Alpha-(1,6)-fucosyltransferase (FucT6), Drosophila melanogaster [Q9VYV5]

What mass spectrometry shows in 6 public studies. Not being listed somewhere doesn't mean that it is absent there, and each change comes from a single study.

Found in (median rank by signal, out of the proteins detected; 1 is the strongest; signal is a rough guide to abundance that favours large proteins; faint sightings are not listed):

- male accessory gland  no. 570 of 1500 (1 study)
- head  no. 2200 of 5800 (2 studies, 1900 to 2500)

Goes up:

- Fl(2)d knockdown vs lacZ control knockdown — Drosophila S2R+ cells — 1.7× (n=4)

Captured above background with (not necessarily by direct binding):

- Golgi Mgat2-TurboID vs cytosolic V5-TurboID labeling — NeutrAvidin pull-downs of biotinylated proteins from fat body of Drosophila melanogaster larvae 6 h after wing imaginal disc ablation — quantified only in Golgi Mgat2-TurboID (n=3)
- ER BirA*G3-ER vs cytosolic V5-TurboID labeling — NeutrAvidin pull-downs of biotinylated proteins from fat body of Drosophila melanogaster larvae 6 h after wing imaginal disc ablation — quantified only in ER BirA*G3 (n=3)
- Golgi Mgat2-TurboID vs lacZ without TurboID — NeutrAvidin pull-downs of biotinylated proteins from fat body of Drosophila melanogaster larvae 6 h after wing imaginal disc ablation — 28× (n=3)
- Golgi Mgat2-TurboID vs cytosolic V5-TurboID labeling — NeutrAvidin pull-downs of biotinylated proteins from fat body of Drosophila melanogaster larvae 0 h after wing imaginal disc ablation — 20× (n=3); this study has 3 more such comparisons
- dSTING-MiniTurbo pull-down vs EGFP control — streptavidin pull-downs of biotinylated proteins from Drosophila S2 cells — 31× (n=6)